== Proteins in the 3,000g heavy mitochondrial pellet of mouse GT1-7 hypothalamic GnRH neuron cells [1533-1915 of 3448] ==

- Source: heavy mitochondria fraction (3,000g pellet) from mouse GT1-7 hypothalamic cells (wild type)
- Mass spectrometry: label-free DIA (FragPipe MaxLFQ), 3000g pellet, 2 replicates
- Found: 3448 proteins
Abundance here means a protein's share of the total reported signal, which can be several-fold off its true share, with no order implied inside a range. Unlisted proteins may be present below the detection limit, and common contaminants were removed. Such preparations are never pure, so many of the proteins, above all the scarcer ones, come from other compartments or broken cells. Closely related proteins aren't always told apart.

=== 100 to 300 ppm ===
Broad substrate specificity ATP-binding cassette transporter ABCG2 (Abcg2) [Q7TMS5]; Palmitoyl-protein thioesterase ABHD10, mitochondrial (Abhd10) [Q6PE15]; Lysophosphatidic acid phosphatase type 6 (Acp6) [Q8BP40]; Mitochondrial inner membrane m-AAA protease component AFG3L1 (Afg3l1) [Q920A7]; Rabankyrin-5 (Ankfy1) [Q810B6]; B-cell receptor-associated protein 29 (Bcap29) [Q61334]; Vesicle transport protein SEC20 (Bnip1) [Q6QD59]; Macrophage-capping protein (Capg) [P24452]; Coatomer subunit zeta-1 (Copz1) [P61924]; Cleavage stimulation factor subunit 2 (Cstf2) [Q8BIQ5]; Alpha-catulin (Ctnnal1) [O88327]; DAZ-associated protein 1 (Dazap1) [Q9JII5]; DnaJ homolog subfamily B member 12 (Dnajb12) [Q9QYI4]; Dystrobrevin beta (Dtnb) [O70585]; Deoxyuridine 5'-triphosphate nucleotidohydrolase (Dut) [Q9CQ43]; Epoxide hydrolase 1 (Ephx1) [Q9D379]; Endoplasmic reticulum-Golgi intermediate compartment protein 2 (Ergic2) [Q9CR89]; Protein FAM3C (Fam3c) [Q91VU0]; Phenylalanine--tRNA ligase alpha subunit (Farsa) [Q8C0C7]; Filamin-binding LIM protein 1 (Fblim1) [Q71FD7]; Fibronectin type III domain-containing protein 3B (Fndc3b) [Q6NWW9]; Glycine--tRNA ligase (Gars1) [Q9CZD3].
GMP synthase [glutamine-hydrolyzing] (Gmps) [Q3THK7]; N-acetylglucosamine-6-sulfatase (Gns) [Q8BFR4]; Glutathione reductase, mitochondrial (Gsr) [P47791]; Isoleucine--tRNA ligase, cytoplasmic (Iars1) [Q8BU30]; Insulin-like growth factor 2 mRNA-binding protein 1 (Igf2bp1) [O88477]; Importin subunit alpha-3 (Kpna4) [O35343]; Leucine--tRNA ligase, cytoplasmic (Lars1) [Q8BMJ2]; Microtubule-associated protein 2 (Map2) [P20357]; Methionine aminopeptidase 1 (Metap1) [Q8BP48]; Large ribosomal subunit protein uL16m (Mrpl16) [Q99N93]; Large ribosomal subunit protein bL19m (Mrpl19) [Q9D338]; Large ribosomal subunit protein mL38 (Mrpl38) [Q8K2M0]; Large ribosomal subunit protein mL62 (Mrpl58) [Q8R035]; Small ribosomal subunit protein uS2m (Mrps2) [Q924T2]; Small ribosomal subunit protein mS35 (Mrps35) [Q8BJZ4]; DNA mismatch repair protein Msh6 (Msh6) [P54276]; N-alpha-acetyltransferase 50 (Naa50) [Q6PGB6]; Gamma-soluble NSF attachment protein (Napg) [Q9CWZ7]; Nck-associated protein 1 (Nckap1) [P28660]; Nucleobindin-1 (Nucb1) [Q02819]; Nuclear mitotic apparatus protein 1 (Numa1) [E9Q7G0]; Osteoclast-stimulating factor 1 (Ostf1) [Q62422].
ATP-dependent 6-phosphofructokinase, muscle type (Pfkm) [P47857]; PHD finger-like domain-containing protein 5A (Phf5a) [P83870]; Mitochondrial-processing peptidase subunit alpha (Pmpca) [Q9DC61]; Mitochondrial-processing peptidase subunit beta (Pmpcb) [Q9CXT8]; Protein kinase C iota type (Prkci) [Q62074]; Ribonucleoprotein PTB-binding 1 (Raver1) [Q9CW46]; Radixin (Rdx) [P26043]; Splicing factor 3B subunit 2 (Sf3b2) [Q3UJB0]; SH3 domain-binding glutamic acid-rich-like protein 3 (Sh3bgrl3) [Q91VW3]; Zinc transporter ZIP6 (Slc39a6) [Q8C145]; Sodium/hydrogen exchanger 6 (Slc9a6) [A1L3P4]; U5 small nuclear ribonucleoprotein 40 kDa protein (Snrnp40) [Q6PE01]; U1 small nuclear ribonucleoprotein 70 kDa (Snrnp70) [Q62376]; Small nuclear ribonucleoprotein G (Snrpg) [P62309]; Translocon-associated protein subunit alpha (Ssr1) [Q9CY50]; Formylglycine-generating enzyme (Sumf1) [Q8R0F3]; Thyroid hormone receptor-associated protein 3 (Thrap3) [Q569Z6]; 182 kDa tankyrase-1-binding protein (Tnks1bp1) [P58871]; Toll-interacting protein (Tollip) [Q9QZ06]; Triosephosphate isomerase (Tpi1) [P17751]; Ubiquinol-cytochrome c reductase complex assembly factor 4 (Uqcc4) [Q6RUT7]; Ubiquitin carboxyl-terminal hydrolase 9X (Usp9x) [P70398].
Vitamin K epoxide reductase complex subunit 1-like protein 1 (Vkorc1l1) [Q6TEK5].

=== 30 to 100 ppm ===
Iron-sulfur clusters transporter ABCB7, mitochondrial (Abcb7) [Q61102]; Mitochondrial potassium channel ATP-binding subunit (Abcb8) [Q9CXJ4]; Actin-binding LIM protein 1 (Ablim1) [Q8K4G5]; Acetyl-CoA acetyltransferase, cytosolic (Acat2) [Q8CAY6]; Acyl-coenzyme A thioesterase 8 (Acot8) [P58137]; Low molecular weight phosphotyrosine protein phosphatase (Acp1) [Q9D358]; Long-chain-fatty-acid--CoA ligase 1 (Acsl1) [P41216]; Beta-centractin (Actr1b) [Q8R5C5]; Adenosine kinase (Adk) [P55264]; ADP-ribosylhydrolase ARH1 (Adprh) [P54923]; Proteasomal ubiquitin receptor ADRM1 (Adrm1) [Q9JKV1]; AFG1-like ATPase (Afg1l) [Q3V384]; N(4)-(beta-N-acetylglucosaminyl)-L-asparaginase (Aga) [Q64191]; Arf-GAP with GTPase, ANK repeat and PH domain-containing protein 3 (Agap3) [Q8VHH5]; Adenosylhomocysteinase (Ahcy) [P50247]; Activator of 90 kDa heat shock protein ATPase homolog 1 (Ahsa1) [Q8BK64]; Succinate-semialdehyde dehydrogenase, mitochondrial (Aldh5a1) [Q8BWF0]; E3 ubiquitin-protein ligase AMFR (Amfr) [Q9R049]; AMP deaminase 2 (Ampd2) [Q9DBT5]; Annexin A3 (Anxa3) [O35639]; Annexin A5 (Anxa5) [P48036]; Annexin A7 (Anxa7) [Q07076]; AP-3 complex subunit beta-1 (Ap3b1) [Q9Z1T1].
Apoptosis inhibitor 5 (Api5) [O35841]; Aquaporin-1 (Aqp1) [Q02013]; Rho GTPase-activating protein 1 (Arhgap1) [Q5FWK3]; Rho GTPase-activating protein 17 (Arhgap17) [Q3UIA2]; Rho guanine nucleotide exchange factor 7 (Arhgef7) [Q9ES28]; ADP-ribosylation factor-like protein 8A (Arl8a) [Q8VEH3]; Armadillo repeat-containing X-linked protein 2 (Armcx2) [Q6A058]; Asparagine synthetase [glutamine-hydrolyzing] (Asns) [Q61024]; Argininosuccinate synthase (Ass1) [P16460]; Phospholipid-transporting ATPase 11C (Atp11c) [Q9QZW0]; Beta-1,3-glucosyltransferase (B3glct) [Q8BHT6]; Beta-1,4-glucuronyltransferase 1 (B4gat1) [Q8BWP8]; Dehydrogenase/reductase SDR family member 6 (Bdh2) [Q8JZV9]; BolA-like protein 1 (Bola1) [Q9D8S9]; Golgi-resident adenosine 3',5'-bisphosphate 3'-phosphatase (Bpnt2) [Q80V26]; Cullin-associated NEDD8-dissociated protein 2 (Cand2) [Q6ZQ73]; Calpain-2 catalytic subunit (Capn2) [O08529]; Calpain-6 (Capn6) [O35646]; Coiled-coil domain-containing protein 167 (Ccdc167) [Q9D162]; Coiled-coil domain-containing protein 90B, mitochondrial (Ccdc90b) [Q8C3X2]; CD2-associated protein (Cd2ap) [Q9JLQ0]; Cell division cycle 5-like protein (Cdc5l) [Q6A068]; Centrosomal protein 43 (Cep43) [Q66JX5].
Cingulin (Cgn) [P59242]; Small ribosomal subunit protein mS37 (Chchd1) [Q9CQA6]; Chromodomain-helicase-DNA-binding protein 4 (Chd4) [Q6PDQ2]; Chitinase domain-containing protein 1 (Chid1) [Q922Q9]; Charged multivesicular body protein 5 (Chmp5) [Q9D7S9]; Chromatin target of PRMT1 protein (Chtop) [Q9CY57]; Protein CIP2A (Cip2a) [Q8BWY9]; Clathrin interactor 1 (Clint1) [Q99KN9]; CAP-Gly domain-containing linker protein 1 (Clip1) [Q922J3]; UMP-CMP kinase (Cmpk1) [Q9DBP5]; Ciliary neurotrophic factor receptor subunit alpha (Cntfr) [O88507]; Collagen alpha-1(I) chain (Col1a1) [P11087]; COP9 signalosome complex subunit 3 (Cops3) [O88543]; COP9 signalosome complex subunit 4 (Cops4) [O88544]; COP9 signalosome complex subunit 8 (Cops8) [Q8VBV7]; Coronin-2B (Coro2b) [Q8BH44]; Heme A synthase COX15 (Cox15) [Q8BJ03]; Casein kinase I isoform delta (Csnk1d) [Q9DC28]; Cystatin-B (Cstb) [Q62426]; Procathepsin L (Ctsl) [P06797]; CTTNBP2 N-terminal-like protein (Cttnbp2nl) [Q99LJ0]; Cullin-4B (Cul4b) [A2A432]; 24-hydroxycholesterol 7-alpha-hydroxylase (Cyp39a1) [Q9JKJ9].
Dynactin subunit 3 (Dctn3) [Q9Z0Y1]; Dynactin subunit 6 (Dctn6) [Q9WUB4]; ATP-dependent RNA helicase DDX19A (Ddx19a) [Q61655]; ATP-dependent RNA helicase DDX39A (Ddx39a) [Q8VDW0]; Probable ATP-dependent RNA helicase DDX46 (Ddx46) [Q569Z5]; Peroxisomal 2,4-dienoyl-CoA reductase [(3E)-enoyl-CoA-producing] (Decr2) [Q9WV68]; Protein DEK (Dek) [Q7TNV0]; Dehydrogenase/reductase SDR family member 7B (Dhrs7b) [Q99J47]; ATP-dependent RNA helicase DHX29 (Dhx29) [Q6PGC1]; ATP-dependent RNA helicase DHX30 (Dhx30) [Q99PU8]; Disks large homolog 3 (Dlg3) [P70175]; DnaJ homolog subfamily B member 1 (Dnajb1) [Q9QYJ3]; Dynamin-1-like protein (Dnm1l) [Q8K1M6]; DNA (cytosine-5)-methyltransferase 1 (Dnmt1) [P13864]; Aspartyl aminopeptidase (Dnpep) [Q9Z2W0]; Endothelin-converting enzyme 2 (Ece2) [B2RQR8]; Ephrin-B1 (Efnb1) [P52795]; Eukaryotic translation initiation factor 5A-1 (Eif5a) [P63242]; Erbin (Erbin) [Q80TH2]; ERO1-like protein alpha (Ero1a) [Q8R180]; S-formylglutathione hydrolase (Esd) [Q9R0P3]; RNA-binding protein EWS (Ewsr1) [Q61545]; Exocyst complex component 1 (Exoc1) [Q8R3S6].
Exocyst complex component 3 (Exoc3) [Q6KAR6]; Exocyst complex component 5 (Exoc5) [Q3TPX4]; Exocyst complex component 7 (Exoc7) [O35250]; Exocyst complex component 8 (Exoc8) [Q6PGF7]; Nuclease EXOG, mitochondrial (Exog) [Q8C163]; Exosome complex component RRP41 (Exosc4) [Q921I9]; Protein FAM234A (Fam234a) [Q8C0Z1]; FERM, ARHGEF and pleckstrin domain-containing protein 1 (Farp1) [F8VPU2]; Pre-mRNA 3'-end-processing factor FIP1 (Fip1l1) [Q9D824]; Peptidyl-prolyl cis-trans isomerase FKBP11 (Fkbp11) [Q9D1M7]; FK506-binding protein 15 (Fkbp15) [Q6P9Q6]; Peptidyl-prolyl cis-trans isomerase FKBP5 (Fkbp5) [Q64378]; Protein flightless-1 homolog (Flii) [Q9JJ28]; Leucine-rich repeat transmembrane protein FLRT3 (Flrt3) [Q8BGT1]; Follistatin-related protein 1 (Fstl1) [Q62356]; Glucose-6-phosphate 1-dehydrogenase X (G6pdx) [Q00612]; GTPase-activating protein and VPS9 domain-containing protein 1 (Gapvd1) [Q6PAR5]; Stalled ribosome sensor GCN1 (Gcn1) [E9PVA8]; Ribosome-releasing factor 2, mitochondrial (Gfm2) [Q8R2Q4]; ARF GTPase-activating protein GIT2 (Git2) [Q9JLQ2]; Glutaredoxin-related protein 5, mitochondrial (Glrx5) [Q80Y14]; Guanine nucleotide-binding protein subunit alpha-13 (Gna13) [P27601]; Guanine nucleotide-binding protein G(i) subunit alpha-3 (Gnai3) [Q9DC51].
Protein GOLM2 (Golm2) [Q6P2L7]; Glypican-1 (Gpc1) [Q9QZF2]; Glucose-6-phosphate isomerase (Gpi) [P06745]; Alanine aminotransferase 2 (Gpt2) [Q8BGT5]; Glutathione S-transferase A3 (Gsta3) [P30115]; Glutathione S-transferase P 1 (Gstp1) [P19157]; Hydroxyacylglutathione hydrolase, mitochondrial (Hagh) [Q99KB8]; Host cell factor 1 (Hcfc1) [Q61191]; Hepatoma-derived growth factor (Hdgf) [P51859]; 3-hydroxyisobutyrate dehydrogenase, mitochondrial (Hibadh) [Q99L13]; Adenosine 5'-monophosphoramidase HINT1 (Hint1) [P70349]; Homer protein homolog 3 (Homer3) [Q99JP6]; Protein Hook homolog 3 (Hook3) [Q8BUK6]; Basement membrane-specific heparan sulfate proteoglycan core protein (Hspg2) [Q05793]; Immunoglobulin superfamily member 3 (Igsf3) [Q6ZQA6]; Immunoglobulin superfamily member 8 (Igsf8) [Q8R366]; Interleukin-6 receptor subunit beta (Il6st) [Q00560]; Immunoglobulin-like domain-containing receptor 2 (Ildr2) [B5TVM2]; Inverted formin-2 (Inf2) [Q0GNC1]; Inosine triphosphate pyrophosphatase (Itpa) [Q9D892]; Junctional cadherin 5-associated protein (Jcad) [Q5DTX6]; Jupiter microtubule associated homolog 2 (Jpt2) [Q6PGH2]; Uncharacterized protein KIAA2013 (Kiaa2013) [Q91X21].
Importin subunit alpha-5 (Kpna1) [Q60960]; L-2-hydroxyglutarate dehydrogenase, mitochondrial (L2hgdh) [Q91YP0]; Ragulator complex protein LAMTOR5 (Lamtor5) [Q9D1L9]; La-related protein 7 (Larp7) [Q05CL8]; LEM domain-containing protein 2 (Lemd2) [Q6DVA0]; Galectin-3-binding protein (Lgals3bp) [Q07797]; LIM domain-containing protein 2 (Limd2) [Q8BGB5]; Lipase maturation factor 2 (Lmf2) [Q8C3X8]; Leucine-rich repeat-containing protein 47 (Lrrc47) [Q505F5]; U6 snRNA-associated Sm-like protein LSm2 (Lsm2) [O35900]; U6 snRNA-associated Sm-like protein LSm4 (Lsm4) [Q9QXA5]; U6 snRNA-associated Sm-like protein LSm5 (Lsm5) [P62322]; Leucine zipper protein 1 (Luzp1) [Q8R4U7]; Lymphocyte antigen 75 (Ly75) [Q60767]; Leucine zipper putative tumor suppressor 3 (Lzts3) [A2AHG0]; Microtubule-actin cross-linking factor 1, isoforms 1/2/3/4 (Macf1) [Q9QXZ0]; Mitogen-activated protein kinase kinase kinase 4 (Map3k4) [O08648]; Mitogen-activated protein kinase kinase kinase kinase 4 (Map4k4) [P97820]; Mitogen-activated protein kinase 3 (Mapk3) [Q63844]; Induced myeloid leukemia cell differentiation protein Mcl-1 homolog (Mcl1) [P97287]; Malate dehydrogenase, cytoplasmic (Mdh1) [P14152]; Multiple epidermal growth factor-like domains protein 10 (Megf10) [Q6DIB5]; Methionine aminopeptidase 2 (Metap2) [O08663].
Mitofusin-2 (Mfn2) [Q80U63]; Methylmalonic aciduria type A homolog, mitochondrial (Mmaa) [Q8C7H1]; Multiple PDZ domain protein (Mpdz) [Q8VBX6]; Large ribosomal subunit protein uL13m (Mrpl13) [Q9D1P0]; Large ribosomal subunit protein bL17m (Mrpl17) [Q9D8P4]; Large ribosomal subunit protein uL22m (Mrpl22) [Q8BU88]; Large ribosomal subunit protein uL23m (Mrpl23) [O35972]; Large ribosomal subunit protein uL3m (Mrpl3) [Q99N95]; Large ribosomal subunit protein bL35m (Mrpl35) [Q9CQL6]; Large ribosomal subunit protein mL37 (Mrpl37) [Q921S7]; Large ribosomal subunit protein mL49 (Mrpl49) [Q9CQ40]; Large ribosomal subunit protein mL53 (Mrpl53) [Q9D1H8]; Large ribosomal subunit protein mL55 (Mrpl55) [Q9CZ83]; Large ribosomal subunit protein bL9m (Mrpl9) [Q99N94]; Small ribosomal subunit protein uS11m (Mrps11) [Q9DCA2]; Small ribosomal subunit protein uS15m (Mrps15) [Q9DC71]; Small ribosomal subunit protein mS27 (Mrps27) [Q8BK72]; Large ribosomal subunit protein mL65 (Mrps30) [Q9D0G0]; Small ribosomal subunit protein mS33 (Mrps33) [Q9D2R8]; Myb-binding protein 1A (Mybbp1a) [Q7TPV4]; Unconventional myosin-Id (Myo1d) [Q5SYD0]; Alpha-N-acetylgalactosaminidase (Naga) [Q9QWR8]; Asparagine--tRNA ligase, cytoplasmic (Nars1) [Q8BP47].
Nuclear autoantigenic sperm protein (Nasp) [Q99MD9]; Condensin complex subunit 2 (Ncaph) [Q8C156]; NADH dehydrogenase [ubiquinone] 1 alpha subcomplex subunit 3 (Ndufa3) [Q9CQ91]; Protein arginine methyltransferase NDUFAF7, mitochondrial (Ndufaf7) [Q9CWG8]; LIM zinc-binding domain-containing Nebulette (Nebl) [Q9DC07]; E3 ubiquitin-protein ligase NEDD4 (Nedd4) [P46935]; Na(+)/H(+) exchange regulatory cofactor NHE-RF1 (Nherf1) [P70441]; Nucleolar protein 58 (Nop58) [Q6DFW4]; Puromycin-sensitive aminopeptidase (Npepps) [Q11011]; FMR1-interacting protein NUFIP2 (Nufip2) [Q5F2E7]; Protein numb homolog (Numb) [Q9QZS3]; Nuclear pore complex protein Nup107 (Nup107) [Q8BH74]; Nuclear pore complex protein Nup214 (Nup214) [Q80U93]; Nuclear pore glycoprotein p62 (Nup62) [Q63850]; Protein OS-9 (Os9) [Q8K2C7]; Oxysterol-binding protein-related protein 11 (Osbpl11) [Q8CI95]; Oxysterol-binding protein-related protein 9 (Osbpl9) [A2A8Z1]; Ubiquitin thioesterase OTUB1 (Otub1) [Q7TQI3]; Mitochondrial inner membrane protein OXA1L (Oxa1l) [Q8BGA9]; Prolyl 4-hydroxylase subunit alpha-2 (P4ha2) [Q60716]; Protein kinase C and casein kinase substrate in neurons protein 2 (Pacsin2) [Q9WVE8]; Platelet-activating factor acetylhydrolase IB subunit alpha1 (Pafah1b3) [Q61205]; Protein PALS1 (Pals1) [Q9JLB2].
Protein PBDC1 (Pbdc1) [Q9D0B6]; Lymphokine-activated killer T-cell-originated protein kinase (Pbk) [Q9JJ78]; Pericentriolar material 1 protein (Pcm1) [Q9R0L6]; Procollagen C-endopeptidase enhancer 1 (Pcolce) [Q61398]; Pyruvate dehydrogenase protein X component, mitochondrial (Pdhx) [Q8BKZ9]; Sister chromatid cohesion protein PDS5 homolog A (Pds5a) [Q6A026]; Peroxisomal biogenesis factor 3 (Pex3) [Q9QXY9]; Prefoldin subunit 1 (Pfdn1) [Q9CWM4]; Profilin-2 (Pfn2) [Q9JJV2]; 6-phosphogluconolactonase (Pgls) [Q9CQ60]; Glycerol-3-phosphate phosphatase (Pgp) [Q8CHP8]; Pleckstrin homology-like domain family B member 2 (Phldb2) [Q8K1N2]; Type 2 phosphatidylinositol 4,5-bisphosphate 4-phosphatase (Pip4p2) [Q9CZX7]; Plastin-3 (Pls3) [Q99K51]; Polyribonucleotide nucleotidyltransferase 1, mitochondrial (Pnpt1) [Q8K1R3]; Protein O-glucosyltransferase 2 (Poglut2) [Q9JHP7]; Protein phosphatase 1G (Ppm1g) [Q61074]; Phosphoribosyl pyrophosphate synthase-associated protein 2 (Prpsap2) [Q8R574]; Proteasome subunit beta type-4 (Psmb4) [P99026]; Proteasome subunit beta type-5 (Psmb5) [O55234]; Proteasome subunit beta type-7 (Psmb7) [P70195]; 26S proteasome non-ATPase regulatory subunit 12 (Psmd12) [Q9D8W5]; Polypyrimidine tract-binding protein 3 (Ptbp3) [Q8BHD7].
Tyrosine-protein phosphatase non-receptor type 23 (Ptpn23) [Q6PB44]; Pyrroline-5-carboxylate reductase 3 (Pycr3) [Q9DCC4]; Dihydropteridine reductase (Qdpr) [Q8BVI4]; Rab11 family-interacting protein 5 (Rab11fip5) [Q8R361]; Rab3 GTPase-activating protein catalytic subunit (Rab3gap1) [Q80UJ7]; Retinoic acid early-inducible protein 1-delta (Raet1d) [Q9JI58]; Regulator of microtubule dynamics protein 3 (Rmdn3) [Q3UJU9]; E3 ubiquitin-protein ligase RNFT1 (Rnft1) [Q9DCN7]; RNA-binding protein with serine-rich domain 1 (Rnps1) [Q99M28]; Protein XRP2 (Rp2) [Q9EPK2]; Ribosomal L1 domain-containing protein 1 (Rsl1d1) [Q8BVY0]; Store-operated calcium entry-associated regulatory factor (Saraf) [Q8R3Q0]; Ribosome maturation protein SBDS (Sbds) [P70122]; Selenoprotein F (Selenof) [Q9ERR7]; Serine hydrolase-like protein (Serhl) [Q9EPB5]; Splicing factor 3A subunit 1 (Sf3a1) [Q8K4Z5]; Splicing factor 3A subunit 2 (Sf3a2) [Q62203]; Splicing factor 3B subunit 3 (Sf3b3) [Q921M3]; SH3 domain-binding protein 1 (Sh3bp1) [P55194]; SLAIN motif-containing protein 2 (Slain2) [Q8CI08]; Mitochondrial outer membrane protein SLC25A46 (Slc25a46) [Q9CQS4]; Proton-coupled zinc antiporter SLC30A9, mitochondrial (Slc30a9) [Q5IRJ6]; Adenosine 3'-phospho 5'-phosphosulfate transporter 1 (Slc35b2) [Q91ZN5].
Solute carrier family 35 member E1 (Slc35e1) [Q8CD26]; Choline transporter-like protein 1 (Slc44a1) [Q6X893]; SWI/SNF complex subunit SMARCC2 (Smarcc2) [Q6PDG5]; Structural maintenance of chromosomes protein 4 (Smc4) [Q8CG47]; Synaptosomal-associated protein 23 (Snap23) [O09044]; Small nuclear ribonucleoprotein F (Snrpf) [P62307]; SNW domain-containing protein 1 (Snw1) [Q9CSN1]; Sterol O-acyltransferase 1 (Soat1) [Q61263]; C-Jun-amino-terminal kinase-interacting protein 4 (Spag9) [Q58A65]; Proto-oncogene tyrosine-protein kinase Src (Src) [P05480]; Signal recognition particle 9 kDa protein (Srp9) [P49962]; SRSF protein kinase 1 (Srpk1) [O70551]; Stromal interaction molecule 2 (Stim2) [P83093]; Serine-threonine kinase receptor-associated protein (Strap) [Q9Z1Z2]; Succinate--CoA ligase [GDP-forming] subunit beta, mitochondrial (Suclg2) [Q9Z2I8]; Transforming acidic coiled-coil-containing protein 1 (Tacc1) [Q6Y685]; Transgelin-3 (Tagln3) [Q9R1Q8]; Threonine--tRNA ligase, mitochondrial (Tars2) [Q3UQ84]; TBC1 domain family member 10B (Tbc1d10b) [Q8BHL3]; TBC1 domain family member 5 (Tbc1d5) [Q80XQ2]; Cytotoxic granule associated RNA binding protein TIA1 (Tia1) [P52912]; Transmembrane emp24 domain-containing protein 1 (Tmed1) [Q3V009]; Voltage-gated monoatomic cation channel TMEM109 (Tmem109) [Q3UBX0].
Putative divalent cation/proton antiporter TMEM165 (Tmem165) [P52875]; Transmembrane protein 214 (Tmem214) [Q8BM55]; TATA element modulatory factor (Tmf1) [B9EKI3]; Thymosin beta-10 (Tmsb10) [Q6ZWY8]; DNA topoisomerase 2-alpha (Top2a) [Q01320]; Torsin-2A (Tor2a) [Q8R1J9]; Trophoblast glycoprotein (Tpbg) [Q9Z0L0]; Nucleoprotein TPR (Tpr) [F6ZDS4]; Protein-tyrosine sulfotransferase 2 (Tpst2) [O88856]; Tripartite motif-containing protein 59 (Trim59) [Q922Y2]; Multifunctional methyltransferase subunit TRM112-like protein (Trmt112) [Q9DCG9]; Tetraspanin-31 (Tspan31) [Q9CQ88]; Tubulin--tyrosine ligase-like protein 12 (Ttll12) [Q3UDE2]; Thioredoxin domain-containing protein 15 (Txndc15) [Q6P6J9]; Splicing factor U2AF 65 kDa subunit (U2af2) [P26369]; SUMO-activating enzyme subunit 2 (Uba2) [Q9Z1F9]; NEDD8-conjugating enzyme Ubc12 (Ube2m) [P61082]; (E3-independent) E2 ubiquitin-conjugating enzyme UBE2O (Ube2o) [Q6ZPJ3]; UBX domain-containing protein 1 (Ubxn1) [Q922Y1]; Ubiquitin recognition factor in ER-associated degradation protein 1 (Ufd1) [P70362]; E3 UFM1-protein ligase 1 (Ufl1) [Q8CCJ3]; Uracil phosphoribosyltransferase homolog (Uprt) [B1AVZ0]; Cytochrome b-c1 complex subunit 9 (Uqcr10) [Q8R1I1].
Vesicle transport protein USE1 (Use1) [Q9CQ56]; Ubiquitin carboxyl-terminal hydrolase 5 (Usp5) [P56399]; Uronyl 2-sulfotransferase (Ust) [Q8BUB6]; Vasodilator-stimulated phosphoprotein (Vasp) [P70460]; Vascular cell adhesion protein 1 (Vcam1) [P29533]; Vitamin K epoxide reductase complex subunit 1 (Vkorc1) [Q9CRC0]; Vesicle transport through interaction with t-SNAREs homolog 1A (Vti1a) [O89116]; Tryptophan--tRNA ligase, cytoplasmic (Wars1) [P32921]; WASH complex subunit 2 (Washc2) [Q6PGL7]; WD repeat-containing protein 48 (Wdr48) [Q8BH57]; WD repeat-containing protein 5 (Wdr5) [P61965]; WW domain-containing oxidoreductase (Wwox) [Q91WL8]; DNA repair protein XRCC1 (Xrcc1) [Q60596]; 5'-3' exoribonuclease 2 (Xrn2) [Q9DBR1]; Tyrosine--tRNA ligase, mitochondrial (Yars2) [Q8BYL4]; Tyrosine-protein kinase Yes (Yes1) [Q04736]; Zinc finger Ran-binding domain-containing protein 2 (Zranb2) [Q9R020].